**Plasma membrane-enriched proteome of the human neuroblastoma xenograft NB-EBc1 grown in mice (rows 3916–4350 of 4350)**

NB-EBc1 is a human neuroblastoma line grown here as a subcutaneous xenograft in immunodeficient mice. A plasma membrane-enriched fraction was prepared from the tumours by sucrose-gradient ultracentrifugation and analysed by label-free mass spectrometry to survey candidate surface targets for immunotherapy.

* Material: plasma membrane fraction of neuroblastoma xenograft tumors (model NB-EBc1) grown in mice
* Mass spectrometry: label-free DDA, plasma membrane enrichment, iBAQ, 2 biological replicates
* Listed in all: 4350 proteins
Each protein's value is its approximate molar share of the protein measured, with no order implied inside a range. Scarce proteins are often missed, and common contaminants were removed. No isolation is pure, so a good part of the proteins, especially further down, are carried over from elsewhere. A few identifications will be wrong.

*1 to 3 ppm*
AAK1 [Q2M2I8]: known location: cell membrane and membrane; ABCA3 [Q99758]: known location: endosome and multivesicular body membrane; ABCB10 [Q9NRK6]: known location: mitochondrion; ABCG2 [Q9UNQ0]: known location: cell membrane and apical cell membrane; ABHD17C [Q6PCB6]: known location: recycling endosome membrane and cell projection; ABRAXAS2 [Q15018]: known location: cytoplasm and nucleus; ACAA1 [P09110]: known location: peroxisome; ACOX3 [O15254]: known location: peroxisome; ADAMTS9 [Q9P2N4]: known location: secreted and extracellular space; ADAR [P55265]: known location: cytoplasm and nucleus; ADCY7 [P51828]: known location: membrane; AGAP1 [Q9UPQ3]: known location: cytoplasm; ALDH18A1 [P54886]: known location: mitochondrion; ANKHD1 [Q8IWZ3]: known location: cytoplasm; AP3B1 [O00203]: known location: cytoplasmic vesicle and clathrin-coated vesicle membrane; APC2 [O95996]: known location: cytoplasm and cytoskeleton; ARFGEF2 [Q9Y6D5]: known location: cytoplasm and membrane; ARHGAP21 [Q5T5U3]: known location: Golgi and cell junction; ARHGEF2 [Q92974]: known location: cytoplasm and cytoskeleton; ARHGEF28 [Q8N1W1]: known location: cytoplasm and cell membrane; ARRB1 [P49407]: known location: cytoplasm and nucleus; ASAP2 [O43150]: known location: cytoplasm and Golgi; ASRGL1 [Q7L266]: known location: cytoplasm; BAZ1A [Q9NRL2]: known location: nucleus; BNIP3L [O60238]: known location: nucleus and endoplasmic reticulum; BYSL [Q13895]: known location: cytoplasm and nucleus; C17orf75 [Q9HAS0]: known location: Golgi and cytoplasmic vesicle; C5orf22 [Q49AR2]; CACHD1 [Q5VU97]: known location: membrane.
CACNA1S [Q13698]: known location: cell membrane and sarcolemma; CADPS [Q9ULU8]: known location: synapse and cytoplasmic vesicle; CCDC124 [Q96CT7]: known location: cytoplasm and cytoskeleton; CCDC88C [Q9P219]: known location: cytoplasm and cell junction; CEP290 [O15078]: known location: cytoplasm and cytoskeleton; CMBL [Q96DG6]: known location: cytoplasm and cytosol; CNOT3 [O75175]: known location: cytoplasm and nucleus; COL6A1 [P12109]: known location: secreted and extracellular space; CRK [P46108]: known location: cytoplasm and cell membrane; CRYZ [Q08257]: known location: cytoplasm; CTPS2 [Q9NRF8]; CTTNBP2NL [Q9P2B4]: known location: cell projection and lamellipodium; CUL7 [Q14999]: known location: cytoplasm and cytoskeleton; DARS2 [Q6PI48]: known location: mitochondrion; DDR1 [Q08345]: known location: cell membrane and secreted; DHTKD1 [Q96HY7]: known location: mitochondrion; DHX8 [Q14562]: known location: nucleus; DLG4 [P78352]: known location: cell membrane and postsynaptic density; DLGAP3 [O95886]: known location: cell membrane and postsynaptic density; DOCK9 [Q9BZ29]: known location: endomembrane system; DYNC2H1 [Q8NCM8]: known location: cytoplasm and cytoskeleton; EFCAB14 [O75071]; EHMT2 [Q96KQ7]: known location: nucleus and chromosome; EIF2AK3 [Q9NZJ5]: known location: endoplasmic reticulum; ELOA [Q14241]: known location: nucleus; EXOC6B [Q9Y2D4]; FAM118A [Q9NWS6]: known location: membrane; FAM91A1 [Q658Y4]: known location: Golgi and cytoplasmic vesicle; FAT1 [Q14517]: known location: cell membrane and nucleus.
FBXO22 [Q8NEZ5]: known location: cytoplasm and nucleus; FHOD1 [Q9Y613]: known location: cytoplasm and cytoskeleton; FKRP [Q9H9S5]: known location: Golgi and secreted; FRY [Q5TBA9]: known location: cytoplasm and cytoskeleton; GALNT6 [Q8NCL4]: known location: Golgi; GEMIN5 [Q8TEQ6]: known location: nucleus and nucleoplasm; GNE [Q9Y223]: known location: cytoplasm and cytosol; GNL1 [P36915]; GOLGA3 [Q08378]: known location: cytoplasm and Golgi; GPSM2 [P81274]: known location: cytoplasm and cell cortex; GRIP1 [Q9Y3R0]: known location: cytoplasmic vesicle and perikaryon; GSPT2 [Q8IYD1]: known location: cytoplasm; GTF2B [Q00403]: known location: nucleus and chromosome; GTPBP2 [Q9BX10]; HARS2 [P49590]: known location: mitochondrion; HBS1L [Q9Y450]: known location: cytoplasm; HDAC6 [Q9UBN7]: known location: cytoplasm and cytoskeleton; HEATR5B [Q9P2D3]: known location: cytoplasm and perinuclear region; HECTD3 [Q5T447]: known location: cytoplasm and perinuclear region; HECTD4 [Q9Y4D8]: known location: membrane; HERC2 [O95714]: known location: cytoplasm and cytoskeleton; HERPUD1 [Q15011]: known location: endoplasmic reticulum; HIP1R [O75146]: known location: cytoplasm and perinuclear region; HLTF [Q14527]: known location: cytoplasm and nucleus; HOOK1 [Q9UJC3]: known location: cytoplasm and cytoskeleton; HSPA12B [Q96MM6]; HSPA1L [P34931]; HTT [P42858]: known location: cytoplasm and nucleus; IDH3B [O43837]: known location: mitochondrion.
IFT46 [Q9NQC8]: known location: cytoplasm and cytoskeleton; INPP1 [P49441]; INPPL1 [O15357]: known location: cytoplasm and cytosol; INTS11 [Q5TA45]: known location: nucleus and cytoplasm; INTS7 [Q9NVH2]: known location: nucleus and chromosome; IQSEC1 [Q6DN90]: known location: cytoplasm and nucleus; IRS2 [Q9Y4H2]: known location: cytoplasm and cytosol; KCNH1 [O95259]: known location: cell membrane and nucleus; KEAP1 [Q14145]: known location: cytoplasm and nucleus; KIF13B [Q9NQT8]: known location: cytoplasm and cytoskeleton; KIF26A [Q9ULI4]: known location: cytoplasm and cytoskeleton; KIF5A [Q12840]: known location: cytoplasm and perinuclear region; KIFC1 [Q9BW19]: known location: nucleus and cytoplasm; KLC2 [Q9H0B6]: known location: cytoplasm and cytoskeleton; KRIT1 [O00522]: known location: cytoplasm and cytoskeleton; LAS1L [Q9Y4W2]: known location: nucleus and nucleolus; LMNA [P02545]: known location: nucleus and nucleoplasm; LSM14A [Q8ND56]: known location: cytoplasm and p-body; LTN1 [O94822]: known location: cytoplasm and cytosol; MAGI1 [Q96QZ7]: known location: cell junction and tight junction; MAP2 [P11137]: known location: cytoplasm and cytoskeleton; MAP4K5 [Q9Y4K4]: known location: cytoplasm; MAP6 [Q96JE9]: known location: cytoplasm and cytoskeleton; MCCC1 [Q96RQ3]: known location: mitochondrion; MCF2L [O15068]: known location: cytoplasm and cell membrane; MFAP3 [P55082]: known location: cell membrane; MIB1 [Q86YT6]: known location: cytoplasm and cytoskeleton; MPST [P25325]: known location: cytoplasm and mitochondrion; MRPS22 [P82650]: known location: mitochondrion.
MRPS9 [P82933]: known location: mitochondrion; MTCL1 [Q9Y4B5]: known location: lateral cell membrane and apical cell membrane; MTHFD2 [P13995]: known location: mitochondrion; MVP [Q14764]: known location: cytoplasm and nucleus; NAV1 [Q8NEY1]: known location: cytoplasm and cytoskeleton; NCK2 [O43639]: known location: cytoplasm and endoplasmic reticulum; NCKAP5L [Q9HCH0]: known location: cytoplasm and cytoskeleton; NCKIPSD [Q9NZQ3]: known location: nucleus; NELFA [Q9H3P2]: known location: nucleus; NEMF [O60524]: known location: cytoplasm and cytosol; NOS3 [P29474]: known location: cell membrane and membrane; NUP98 [P52948]: known location: nucleus and nuclear pore complex; OCRL [Q01968]: known location: cytoplasmic vesicle and phagosome membrane; OGFR [Q9NZT2]: known location: cytoplasm and nucleus; PAAF1 [Q9BRP4]; PAK1 [Q13153]: known location: cytoplasm and cell junction; PAK4 [O96013]: known location: cytoplasm; PELO [Q9BRX2]: known location: cytoplasm; PIGO [Q8TEQ8]: known location: endoplasmic reticulum; PIK3C3 [Q8NEB9]: known location: midbody and late endosome; PIK3R4 [Q99570]: known location: late endosome and cytoplasmic vesicle; PIP4K2C [Q8TBX8]: known location: endoplasmic reticulum and cytoplasm; PKD2 [Q13563]: known location: cell projection and cilium membrane; PKN2 [Q16513]: known location: cytoplasm and nucleus; PLIN2 [Q99541]: known location: membrane and lipid droplet; POMT2 [Q9UKY4]: known location: endoplasmic reticulum; PPP1R13B [Q96KQ4]: known location: cytoplasm and nucleus; PSD3 [Q9NYI0]: known location: cell membrane and cell projection; PSMD5 [Q16401].
PUM3 [Q15397]: known location: nucleus and nucleolus; PXN [P49023]: known location: cytoplasm and cytoskeleton; RAD18 [Q9NS91]: known location: nucleus and cytoplasm; RBM26 [Q5T8P6]; RBSN [Q9H1K0]: known location: cell membrane and early endosome membrane; RETSAT [Q6NUM9]: known location: endoplasmic reticulum; RFC1 [P35251]: known location: nucleus; RGS12 [O14924]: known location: nucleus and cytoplasm; RICTOR [Q6R327]: known location: cell membrane and endoplasmic reticulum; RIN1 [Q13671]: known location: cytoplasm and membrane; RPIA [P49247]; RPS6KA6 [Q9UK32]: known location: cytoplasm and cytosol; RRP1B [Q14684]: known location: nucleus and nucleolus; RYR1 [P21817]: known location: sarcoplasmic reticulum membrane; SAMD1 [Q6SPF0]: known location: nucleus and chromosome; SAMHD1 [Q9Y3Z3]: known location: nucleus and chromosome; SCARA3 [Q6AZY7]: known location: endoplasmic reticulum and Golgi; SCFD2 [Q8WU76]; SCRN3 [Q0VDG4]; SEC24A [O95486]: known location: cytoplasmic vesicle and copii-coated vesicle membrane; SEC24B [O95487]: known location: cytoplasmic vesicle and copii-coated vesicle membrane; SEC24D [O94855]: known location: cytoplasmic vesicle and copii-coated vesicle membrane; SHANK3 [Q9BYB0]: known location: cytoplasm and postsynaptic density; SLC18A3 [Q16572]: known location: cytoplasmic vesicle and secretory vesicle; SLC8A2 [Q9UPR5]: known location: cell membrane and basolateral cell membrane; SLC9A9 [Q8IVB4]: known location: late endosome membrane and early endosome membrane; SLFN11 [Q7Z7L1]: known location: nucleus and chromosome; SMAD4 [Q13485]: known location: cytoplasm and nucleus; SNW1 [Q13573]: known location: nucleus.
SNX14 [Q9Y5W7]: known location: lysosome and late endosome membrane; SNX30 [Q5VWJ9]: known location: early endosome membrane; SPATS2L [Q9NUQ6]: known location: cytoplasm and nucleus; SPG7 [Q9UQ90]: known location: mitochondrion; SPR [P35270]: known location: cytoplasm; SPTBN4 [Q9H254]: known location: cytoplasm and cytoskeleton; SRPK1 [Q96SB4]: known location: cytoplasm and nucleus; ST3GAL4 [Q11206]: known location: Golgi and secreted; SUCLG2 [Q96I99]: known location: mitochondrion; SUPT5H [O00267]: known location: nucleus; SYNE1 [Q8NF91]: known location: nucleus and cytoplasm; SYNE2 [Q8WXH0]: known location: nucleus and sarcoplasmic reticulum membrane; TASOR [Q9UK61]: known location: nucleus and chromosome; TCEAL2 [Q9H3H9]: known location: nucleus; TCEAL5 [Q5H9L2]: known location: nucleus; TCP11L1 [Q9NUJ3]; THADA [Q6YHU6]; THUMPD1 [Q9NXG2]; TMEM131 [Q92545]: known location: membrane; TNS3 [Q68CZ2]: known location: cell junction and focal adhesion; TPBG [Q13641]: known location: cell membrane; TRAFD1 [O14545]; TRPM7 [Q96QT4]: known location: cell membrane and cytoplasmic vesicle membrane; TSC2 [P49815]: known location: lysosome and cytoplasm; TSEN34 [Q9BSV6]: known location: nucleus and nucleolus; UBA3 [Q8TBC4]; UBR1 [Q8IWV7]: known location: cytoplasm and cytosol; USP10 [Q14694]: known location: cytoplasm and nucleus; USP15 [Q9Y4E8]: known location: cytoplasm and nucleus.
USP4 [Q13107]: known location: cytoplasm and nucleus; VIPAS39 [Q9H9C1]: known location: cytoplasm and cytoplasmic vesicle; VPS50 [Q96JG6]: known location: recycling endosome and membrane; WASL [O00401]: known location: cytoplasm and cytoskeleton; WDR91 [A4D1P6]: known location: early endosome membrane and late endosome membrane; WRNIP1 [Q96S55]: known location: nucleus and cytoplasm; XYLT1 [Q86Y38]: known location: Golgi and secreted; ZMYM3 [Q14202]: known location: nucleus; ZNF185 [O15231]: known location: cytoplasm and cytoskeleton.

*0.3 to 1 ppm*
AATF [Q9NY61]: known location: nucleus and nucleolus; ABCA2 [Q9BZC7]: known location: endosome membrane and lysosome; ABCC10 [Q5T3U5]: known location: cell membrane and basolateral cell membrane; ABCC9 [O60706]: known location: membrane; ABLIM1 [O14639]: known location: cytoplasm and cytoskeleton; ACADVL [P49748]: known location: mitochondrion; ADCY3 [O60266]: known location: cell membrane and cytoplasm; ADGRA3 [Q8IWK6]: known location: membrane; ADGRL1 [O94910]: known location: cell membrane and cell projection; ADGRL3 [Q9HAR2]: known location: cell membrane and postsynaptic cell membrane; AEBP1 [Q8IUX7]: known location: secreted and cytoplasm; AFG2A [Q8NB90]: known location: cytoplasm and mitochondrion; AGTPBP1 [Q9UPW5]: known location: cytoplasm and cytosol; AKAP9 [Q99996]: known location: Golgi and cytoplasm; AKR1C2 [P52895]: known location: cytoplasm and cytosol.
ANKRD13A [Q8IZ07]: known location: cell membrane and late endosome; ANKRD50 [Q9ULJ7]: known location: endosome; AP4E1 [Q9UPM8]: known location: Golgi; ARHGAP39 [Q9C0H5]: known location: nucleus; ARHGEF12 [Q9NZN5]: known location: cytoplasm and membrane; ASAP1 [Q9ULH1]: known location: cytoplasm and membrane; ASCC3 [Q8N3C0]: known location: nucleus and cytoplasm; ASTN2 [O75129]: known location: membrane and perikaryon; ATP7B [P35670]: known location: Golgi and late endosome; ATP8A2 [Q9NTI2]: known location: membrane and Golgi; ATP9B [O43861]: known location: Golgi; BLTP1 [Q2LD37]: known location: cell membrane and endoplasmic reticulum; BLTP2 [Q14667]: known location: cell membrane and endoplasmic reticulum; BSN [Q9UPA5]: known location: cytoplasm and presynaptic active zone; BUB1B [O60566]: known location: cytoplasm and nucleus.
C8B [P07358]: known location: secreted and target cell membrane; CALCOCO1 [Q9P1Z2]: known location: cytoplasm and nucleus; CCP110 [O43303]: known location: cytoplasm and cytoskeleton; CDC27 [P30260]: known location: nucleus and cytoplasm; CDC42BPA [Q5VT25]: known location: cytoplasm and cell projection; CDKN2AIP [Q9NXV6]: known location: nucleus and nucleoplasm; CENPF [P49454]: known location: cytoplasm and perinuclear region; CERT1 [Q9Y5P4]: known location: cytoplasm and Golgi; CHPF2 [Q9P2E5]: known location: Golgi; CLIP1 [P30622]: known location: cytoplasm and cytoskeleton; CLUH [O75153]: known location: cytoplasm and cytoplasmic granule; DAGLA [Q9Y4D2]: known location: cell membrane and postsynaptic density membrane; DDX23 [Q9BUQ8]: known location: nucleus and chromosome; DENND4A [Q7Z401]: known location: nucleus; DHX29 [Q7Z478]: known location: cytoplasm.
DHX38 [Q92620]: known location: nucleus; DHX57 [Q6P158]; DIP2C [Q9Y2E4]; DISP1 [Q96F81]: known location: membrane; DOCK11 [Q5JSL3]; DPP9 [Q86TI2]: known location: cytoplasm and cytosol; DRG2 [P55039]: known location: nucleus and cytoplasm; DST [Q03001]: known location: cytoplasm and cytoskeleton; ELAPOR1 [Q6UXG2]: known location: cell membrane and late endosome membrane; ELMO2 [Q96JJ3]: known location: cytoplasm and cytosol; ENPP2 [Q13822]: known location: secreted; EPHA5 [P54756]: known location: cell membrane and cell projection; ERCC3 [P19447]: known location: nucleus; ERCC4 [Q92889]: known location: nucleus and chromosome; ERCC6L [Q2NKX8]: known location: chromosome and centromere.
EXOSC10 [Q01780]: known location: cytoplasm and nucleus; FAM114A2 [Q9NRY5]; FAM120A [Q9NZB2]: known location: cytoplasm and cell membrane; FAM120B [Q96EK7]: known location: nucleus; FOXK1 [P85037]: known location: nucleus and cytoplasm; GIGYF2 [Q6Y7W6]; GNA12 [Q03113]: known location: cell membrane and lateral cell membrane; GPATCH2 [Q9NW75]: known location: nucleus and nucleolus; GRM1 [Q13255]: known location: cell membrane and postsynaptic cell membrane; HEATR3 [Q7Z4Q2]; HECTD1 [Q9ULT8]; HERC4 [Q5GLZ8]: known location: cytoplasm and cytosol; INTS8 [Q75QN2]: known location: nucleus and chromosome; ITCH [Q96J02]: known location: cell membrane and cytoplasm; ITPR3 [Q14573]: known location: endoplasmic reticulum and cytoplasmic vesicle.
KDM3B [Q7LBC6]: known location: nucleus; KIF16B [Q96L93]: known location: cytoplasm and cytoskeleton; KSR1 [Q8IVT5]: known location: cytoplasm and membrane; LAMA5 [O15230]: known location: secreted and extracellular space; LEMD3 [Q9Y2U8]: known location: nucleus; LIG1 [P18858]: known location: nucleus; LRBA [P50851]: known location: cell membrane and endoplasmic reticulum; LRWD1 [Q9UFC0]: known location: nucleus and chromosome; LZTS2 [Q9BRK4]: known location: cytoplasm and cytoskeleton; MADD [Q8WXG6]: known location: cell membrane and cytoplasm; MAP1A [P78559]: known location: cytoplasm and cytoskeleton; MAP3K11 [Q16584]: known location: cytoplasm and cytoskeleton; MAP3K20 [Q9NYL2]: known location: cytoplasm and nucleus; MARK1 [Q9P0L2]: known location: cell membrane and cytoplasm; MARK2 [Q7KZI7]: known location: cell membrane and cytoplasm.
MDC1 [Q14676]: known location: nucleus and chromosome; MDN1 [Q9NU22]: known location: nucleus and nucleolus; MICAL1 [Q8TDZ2]: known location: cytoplasm and cytoskeleton; MINK1 [Q8N4C8]: known location: cytoplasm and postsynaptic density; MKLN1 [Q9UL63]: known location: cytoplasm and cytosol; MMS19 [Q96T76]: known location: nucleus and cytoplasm; MPP7 [Q5T2T1]: known location: membrane and lateral cell membrane; MRE11 [P49959]: known location: nucleus and chromosome; MTCL2 [O94964]: known location: cytoplasm and cytoskeleton; MTMR6 [Q9Y217]: known location: cytoplasm and endoplasmic reticulum; MXRA8 [Q9BRK3]: known location: cell membrane and cell junction; MYLK [Q15746]: known location: cytoplasm and cell projection; MYO5A [Q9Y4I1]; NAA25 [Q14CX7]: known location: cytoplasm; NBEA [Q8NFP9]: known location: cytoplasm and membrane.
NHS [Q6T4R5]: known location: apical cell membrane and cell projection; NIPBL [Q6KC79]: known location: nucleus and chromosome; NSD2 [O96028]: known location: nucleus and chromosome; OAS3 [Q9Y6K5]: known location: cytoplasm and nucleus; PANK4 [Q9NVE7]: known location: cytoplasm; PASK [Q96RG2]: known location: cytoplasm and nucleus; PBRM1 [Q86U86]: known location: nucleus; PCDH7 [O60245]: known location: cell membrane; PIK3R1 [P27986]; PKN1 [Q16512]: known location: cytoplasm and nucleus; PKP1 [Q13835]: known location: cell junction and desmosome; PLCD3 [Q8N3E9]: known location: membrane and cytoplasm; PLEKHG4B [Q96PX9]: known location: basal cell membrane and cell junction; PLXNC1 [O60486]: known location: membrane; PMS2 [P54278]: known location: nucleus.
POGZ [Q7Z3K3]: known location: nucleus and chromosome; POLD1 [P28340]: known location: nucleus; POLR1B [Q9H9Y6]: known location: nucleus and nucleolus; POM121 [Q96HA1]: known location: nucleus and nuclear pore complex; PPFIA2 [O75334]: known location: cytoplasm and cell surface; PPFIA3 [O75145]: known location: cytoplasm and cytoplasmic vesicle; PPP1R21 [Q6ZMI0]: known location: early endosome; PPP4R1 [Q8TF05]; PPP6R3 [Q5H9R7]: known location: cytoplasm and nucleus; PRRC2A [P48634]: known location: cytoplasm and nucleus; PTK2 [Q05397]: known location: cell junction and focal adhesion; PTPRM [P28827]: known location: cell membrane; PUS1 [Q9Y606]: known location: mitochondrion and nucleus; RAB11FIP1 [Q6WKZ4]: known location: recycling endosome and cytoplasmic vesicle; RALGAPA1 [Q6GYQ0]: known location: cytoplasm and nucleus.
RASA1 [P20936]: known location: cytoplasm; RASAL2 [Q9UJF2]; RB1 [P06400]: known location: nucleus and cytoplasm; RBM28 [Q9NW13]: known location: nucleus and nucleolus; RCOR2 [Q8IZ40]: known location: nucleus; RELCH [Q9P260]: known location: recycling endosome and Golgi; RNASEH2B [Q5TBB1]: known location: nucleus; ROR1 [Q01973]: known location: membrane and cell projection; RPAP1 [Q9BWH6]: known location: nucleus; RPAP3 [Q9H6T3]; RPTOR [Q8N122]: known location: lysosome and cytoplasm; RUFY1 [Q96T51]: known location: early endosome membrane; SACS [Q9NZJ4]: known location: cytoplasm; SBNO1 [A3KN83]: known location: nucleus; SCAF8 [Q9UPN6]: known location: nucleus.
SEMA4B [Q9NPR2]: known location: membrane; SEMA6A [Q9H2E6]: known location: cell membrane; SEMA6D [Q8NFY4]: known location: cell membrane and cytoplasm; SIDT2 [Q8NBJ9]: known location: lysosome and cell membrane; SIPA1L1 [O43166]: known location: cytoplasm and cytoskeleton; SKIC2 [Q15477]: known location: nucleus and cytoplasm; SKIC3 [Q6PGP7]: known location: cytoplasm and nucleus; SLITRK6 [Q9H5Y7]: known location: cell membrane; SNX16 [P57768]: known location: early endosome membrane and late endosome membrane; SON [P18583]: known location: nucleus; SORCS1 [Q8WY21]: known location: membrane; SRGAP3 [O43295]; SUPT6H [Q7KZ85]: known location: nucleus; SWAP70 [Q9UH65]: known location: cytoplasm and cell membrane; SYN1 [P17600]: known location: synapse and Golgi.
SZT2 [Q5T011]: known location: lysosome and peroxisome; TANGO6 [Q9C0B7]: known location: membrane; TARBP1 [Q13395]; TECPR1 [Q7Z6L1]: known location: cytoplasmic vesicle and autophagosome membrane; TELO2 [Q9Y4R8]: known location: cytoplasm and membrane; THRAP3 [Q9Y2W1]: known location: nucleus and nucleoplasm; TIMM21 [Q9BVV7]: known location: mitochondrion; TJP2 [Q9UDY2]: known location: cell junction and adherens junction; TMEM151A [Q8N4L1]: known location: endoplasmic reticulum and cell projection; TMEM62 [Q0P6H9]: known location: membrane; TUBGCP2 [Q9BSJ2]: known location: cytoplasm and cytoskeleton; UBE4B [O95155]: known location: cytoplasm and nucleus; USP8 [P40818]: known location: cytoplasm and nucleus; UTP6 [Q9NYH9]: known location: nucleus and nucleolus; UTRN [P46939]: known location: postsynaptic cell membrane and cytoplasm.
VCAN [P13611]: known location: secreted and extracellular space; VCPIP1 [Q96JH7]: known location: nucleus and cytoplasm; VWA8 [A3KMH1]: known location: mitochondrion and peroxisome; WASHC4 [Q2M389]: known location: early endosome; WDCP [Q9H6R7]; WDHD1 [O75717]: known location: nucleus and nucleoplasm; WDR36 [Q8NI36]: known location: nucleus and nucleolus; WDR44 [Q5JSH3]: known location: cytoplasm and cytosol; WDR6 [Q9NNW5]: known location: cytoplasm; XPO4 [Q9C0E2]: known location: cytoplasm and nucleus; YTHDC2 [Q9H6S0]: known location: cytoplasm and perinuclear region; ZC3H18 [Q86VM9]: known location: nucleus; ZFR [Q96KR1]: known location: nucleus and cytoplasm; ZKSCAN1 [P17029]: known location: nucleus.

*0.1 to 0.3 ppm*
ADNP [Q9H2P0]: known location: nucleus and chromosome; AKAP13 [Q12802]: known location: cytoplasm and cytosol; ANAPC1 [Q9H1A4]; ATRX [P46100]: known location: nucleus and chromosome; BPTF [Q12830]: known location: cytoplasm and nucleus; CHD8 [Q9HCK8]: known location: nucleus; CRACD [Q6ZU35]: known location: cytoplasm and cytosol; DIDO1 [Q9BTC0]: known location: cytoplasm and nucleus; FANCD2 [Q9BXW9]: known location: nucleus; GCC2 [Q8IWJ2]: known location: cytoplasm and Golgi; GSTT2B/GSTT2 [P0CG30]: known location: cytoplasm and cytosol; INTS1 [Q8N201]: known location: nucleus; KALRN [O60229]: known location: cytoplasm and cytoskeleton; KIAA1217 [Q5T5P2]: known location: cytoplasm and cytoskeleton; MYO9B [Q13459]: known location: cytoplasm and cell cortex; PDCD11 [Q14690]: known location: nucleus and nucleolus; PRPF31 [Q8WWY3]: known location: nucleus and cajal body; PRRC2B [Q5JSZ5]; PSME4 [Q14997]: known location: cytoplasm and cytosol; RAD54L2 [Q9Y4B4]: known location: nucleus; SIPA1L2 [Q9P2F8]; SLK [Q9H2G2]: known location: cytoplasm; SMCHD1 [A6NHR9]: known location: chromosome; TAF6 [P49848]: known location: nucleus; THBS1 [P07996]: known location: secreted and cell surface; TMEM131L [A2VDJ0]: known location: cell membrane and cytoplasm; TNKS1BP1 [Q9C0C2]: known location: nucleus and cytoplasm.
TRRAP [Q9Y4A5]: known location: nucleus; UTP20 [O75691]: known location: nucleus and nucleolus.